## MMP1193 (Uncharacterized protein), Methanococcus maripaludis

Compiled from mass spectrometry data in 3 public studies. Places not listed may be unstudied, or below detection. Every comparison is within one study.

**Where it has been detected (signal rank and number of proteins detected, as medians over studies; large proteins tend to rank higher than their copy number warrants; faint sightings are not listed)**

  cultured cells	#88 of 710 (2 studies, 83 to 93)

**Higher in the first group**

  syntrophic coculture of Methanococcus maripaludis and Desulfovibrio vulgaris | HR2 coculture sample 300 vs ancestral coculture | quantified only in HR2-300 coculture (n=5)
  syntrophic coculture of Methanococcus maripaludis and Desulfovibrio vulgaris | HR2 coculture sample 1000 vs ancestral coculture | quantified only in HR2-1000 coculture (n=5)